== psbE Cytochrome b559 subunit alpha in Zea mays ==

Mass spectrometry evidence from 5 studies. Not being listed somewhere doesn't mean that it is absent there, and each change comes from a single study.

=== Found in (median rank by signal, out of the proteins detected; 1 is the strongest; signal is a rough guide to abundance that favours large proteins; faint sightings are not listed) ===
  leaf | #280 of 1400 (2 studies, 120 to 450)
  leaf (Zea mays with Bipolaris maydis) | #280 of 680 (1 study)

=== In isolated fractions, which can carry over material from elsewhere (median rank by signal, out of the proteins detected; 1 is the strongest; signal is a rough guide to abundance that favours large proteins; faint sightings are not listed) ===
  leaf, depleted of abundant proteins | #240 of 2100 (1 study)

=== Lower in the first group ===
  leaves of popcorn maize seedlings of the osmotic-tolerant inbred line 1824-2; PEG osmotic stress vs control in tolerant line: 4.1x (n=3)
  leaves of popcorn maize seedlings of the osmotic-sensitive inbred line 1877-3; PEG osmotic stress vs control in sensitive line: 14x (n=3)

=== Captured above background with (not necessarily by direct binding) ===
  anti-GFP pull-downs from chloroplasts isolated from maize anthers; GFP-ZmENR1 pull-down vs wild-type control pull-down: quantified only in GFP-ZmENR1 (n=3)